# Gallus gallus CCT6 T-complex protein 1 subunit zeta

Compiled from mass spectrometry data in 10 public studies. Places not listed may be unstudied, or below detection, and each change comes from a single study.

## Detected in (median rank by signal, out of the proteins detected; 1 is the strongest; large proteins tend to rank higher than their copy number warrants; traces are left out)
• DT40 cells: #54 of 5100 (2 studies, 53 to 54)
• DF-1 cells: #81 of 2800 (1 study)
• DF-1 cells (Gallus gallus with Infectious bursal disease virus): #89 of 2900 (1 study)
• midbrain: #140 of 5800 (1 study)
• skeletal muscle: #78 of 1000 (1 study)
• brain: #210 of 6300 (1 study)
• liver: #110 of 1200 (1 study)
• upper beak epithelium: #170 of 1500 (1 study)
• egg tooth: #200 of 1400 (1 study)
• bursa of Fabricius (Gallus gallus with Reticuloendotheliosis virus): #680 of 5600 (1 study)
• breast muscle: #500 of 1300 (1 study)

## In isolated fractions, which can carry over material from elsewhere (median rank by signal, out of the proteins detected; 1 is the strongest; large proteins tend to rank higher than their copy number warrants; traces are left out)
• DT40 cells, chromatin: #350 of 4200 (1 study)
• pectoralis major muscle, sarcoplasmic reticulum: #320 of 1700 (1 study)